Sus scrofa IRF3, Interferon regulatory factor 3

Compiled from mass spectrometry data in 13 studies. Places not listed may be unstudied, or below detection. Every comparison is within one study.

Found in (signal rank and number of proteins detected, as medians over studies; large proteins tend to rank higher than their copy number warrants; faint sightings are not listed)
endometrium | rank 1500 of 5100 (1 study)
duodenum | rank 1500 of 3500 (1 study)
anterior pituitary cells | rank 2500 of 6400 (1 study)
lung | rank 2400 of 6100 (1 study)
muscle satellite cells | rank 1700 of 2700 (1 study)
pancreatic ductal organoids | rank 3000 of 8300 (1 study)
distal colon | rank 1900 of 3200 (1 study)
peripheral blood mononuclear cells | rank 1900 of 2800 (1 study)
heart left ventricle | rank 2200 of 3500 (1 study)
ileum | rank 2200 of 3300 (1 study)
lung | rank 2700 of 4600 (1 study)
liver | rank 3100 of 5600 (1 study)
pancreas | rank 4100 of 6000 (1 study)

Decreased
240 days vs 60 days of age, in backfat of Ningxiang barrow pigs: 1.4× (n=3)
360 days vs 60 days of age, in backfat of Ningxiang barrow pigs: 1.4× (n=3)
6 months vs 0 months old, small-body Lijiang pigs, in longissimus dorsi muscle of small-body Lijiang pigs: 1.8× (n=3)